# CDH1 (Cadherin-1), Equus caballus

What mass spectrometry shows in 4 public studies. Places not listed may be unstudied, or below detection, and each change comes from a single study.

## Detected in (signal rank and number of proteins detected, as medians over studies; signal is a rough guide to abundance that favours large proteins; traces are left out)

- articular cartilage | rank 480 of 3000 (1 study)
- seminal plasma | rank 210 of 550 (1 study)
- endometrium | rank 1100 of 2000 (1 study)

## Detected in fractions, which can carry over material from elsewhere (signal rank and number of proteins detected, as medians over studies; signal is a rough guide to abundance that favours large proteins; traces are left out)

- blood plasma, depleted of abundant proteins | rank 250 of 930 (1 study)